# B4DNE1 cDNA FLJ52708, highly similar to Basigin in Homo sapiens

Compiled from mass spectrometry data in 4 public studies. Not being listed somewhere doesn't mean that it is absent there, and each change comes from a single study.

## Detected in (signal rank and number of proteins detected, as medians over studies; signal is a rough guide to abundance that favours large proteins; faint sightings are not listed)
- coronary artery smooth muscle cells; rank 490 of 3800 (1 study)
- liver microtissues; rank 860 of 1300 (1 study)

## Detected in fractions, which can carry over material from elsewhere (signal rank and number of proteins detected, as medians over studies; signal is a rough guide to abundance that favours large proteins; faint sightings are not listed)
- monocyte-derived macrophages, cell surface; rank 100 of 890 (1 study)

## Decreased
- surface proteins of human monocyte-derived macrophages differentiated in culture from CD14+ blood monocytes | interferon gamma (M1 polarisation) vs M-CSF-only control | 2x (n=2)

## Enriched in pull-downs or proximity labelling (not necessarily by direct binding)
- streptavidin pull-downs of cell-surface proximity-labelled human MEL562 melanoma cells | TLR7 probe vs IgG control | 8.2x (n=3)